**MAGEA3 – Melanoma-associated antigen 3, Homo sapiens**

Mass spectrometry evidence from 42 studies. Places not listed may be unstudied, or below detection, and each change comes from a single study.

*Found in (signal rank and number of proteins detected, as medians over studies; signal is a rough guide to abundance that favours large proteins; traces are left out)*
- SCaBER cells — rank 2000 of 5400 (1 study)
- LNCaP cells — rank 2600 of 7800 (2 studies, 1700 to 3600)
- NCI-H1568 cells — rank 3000 of 7200 (1 study)
- 1321N1 cells — rank 3800 of 11000 (1 study)
- OECM-1 cells — rank 3000 of 6700 (1 study)
- OPM-2 cells — rank 3400 of 8100 (1 study)
- SQ20B cells — rank 2200 of 3200 (1 study)
- HT-1080 cells — rank 2800 of 5000 (3 studies, 2400 to 5300)
- BT-20 cells — rank 3700 of 8100 (1 study)
- LP-1 cells — rank 3800 of 8100 (1 study)
- LNCaP AI cells — rank 3700 of 6700 (1 study)
- MDA-MB-468 cells — rank 5000 of 11000 (1 study)
- A375 cells — rank 4100 of 7200 (4 studies, 2900 to 5500)
- GAMG cells — rank 4100 of 7000 (2 studies, 3700 to 4500)
- EA.hy926 cells — rank 4400 of 7900 (2 studies)
- HCT116 cells — rank 4000 of 6000 (3 studies, 3900 to 5400)
- prostate cancer cells — rank 5100 of 9600 (1 study)
- K562 cells — rank 4600 of 7400 (4 studies, 3800 to 5400)
- HepG2 cells — rank 4900 of 8200 (1 study)
- AGS cells — rank 4400 of 6500 (2 studies, 3500 to 5300)
- HEK293 cells — rank 5800 of 11000 (1 study)
- NCI-H660 cells — rank 5500 of 9500 (1 study)
- SK-MEL-147 cells — rank 5000 of 8000 (1 study)
- SK-MEL-28 cells — rank 6100 of 11000 (1 study)
- LS180 cells — rank 7300 of 11000 (1 study)

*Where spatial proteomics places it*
- cytosol — NCI-H1568 cells

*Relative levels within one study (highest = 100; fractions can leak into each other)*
- MDA-MB-468 cells 100, HCC1599 cells 12, MDA-MB-453 cells 10, HCC1937 cells 9, down to BT-549 cells 5
- HuH-1 cells 100, HLF cells 84, HLE cells 10, PLC/PRF/5 cells 10, down to HuH-6 cells 10
- HuH-1 cells 100, HLF cells 83, HLE cells 10, PLC/PRF/5 cells 10, down to Huh-6 cells 10

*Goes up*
- elesclomol with CuCl2 vs vehicle (DMSO) — human HT-1080 fibrosarcoma cells — 3.1× (n=3)
- erdafitinib-resistant vs parental — human JMSU1 bladder cancer cells — 1.6× (n=3)
- chronic BRAF-inhibitor resistant vs parental, both DMSO-treated — human K029A melanoma cells — 1.8× (n=3)
- pitavastatin plus GGPP vs pitavastatin alone, in BRAF-inhibitor resistant cells — human K029A melanoma cells — 1.6× (n=3)

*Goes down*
- C7 (10 µM, 1 h) vs DMSO, both stimulated with bFGF — human D425 medulloblastoma cells — 1.5× (n=3)
- pitavastatin (24 h) vs DMSO, in BRAF-inhibitor resistant cells — human K029A melanoma cells — 1.5× (n=3)
- 10 nM R1881 vs ethanol vehicle — human LNCaP cells grown in charcoal-stripped serum medium — 1.6× (n=3)
- compound T (48 h) vs DMSO — human LNCaP cells — quantified only in LNCaP DMSO (n=3)
- IFN-γ (24 h) vs no IFN-γ, both with PTP4A1 siRNA — human NCI-H1944 lung adenocarcinoma cells — 1.5× (n=3)
- IFN-γ (48 h) vs no IFN-γ, both with PTP4A1 siRNA — human NCI-H1944 lung adenocarcinoma cells — 1.5× (n=3)
- compound T (48 h) vs DMSO — human NCI-H660 cells — 1.8× (n=3)
- doxycycline-induced CDS2 knockout vs DMSO vehicle — human OMM2.5 uveal melanoma cells expressing Cas9 with a doxycycline-inducible CDS2 sgRNA — 1.3× (n=3)
- β-boswellic acid (50 µM, 48 h) vs untreated — human PC-3 prostate cancer cells — 1.9× (n=3)

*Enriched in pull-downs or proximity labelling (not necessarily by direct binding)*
- anti-IGF2BP3 pull-down vs control IgG, DMSO vehicle — anti-IGF2BP3 or control IgG immunoprecipitates from human HCT116 cells — quantified only in IGF2BP3 DMSO (n=3)